Title: ADAM7 (Disintegrin and metalloproteinase domain-containing protein 7), Homo sapiens [Q9H2U9]

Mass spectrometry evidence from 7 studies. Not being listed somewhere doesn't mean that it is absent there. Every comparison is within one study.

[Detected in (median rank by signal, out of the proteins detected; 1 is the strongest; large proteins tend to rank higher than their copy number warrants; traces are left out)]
semen; #420 of 720 (1 study)
sperm; #1500 of 5000 (5 studies, 1200 to 2800)

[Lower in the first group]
human induced pluripotent stem cells 201B7 vs human dermal fibroblasts HDF1388 in culture | iPSC 201B7 vs parental dermal fibroblasts | quantified only in Fibroblasts (n=3)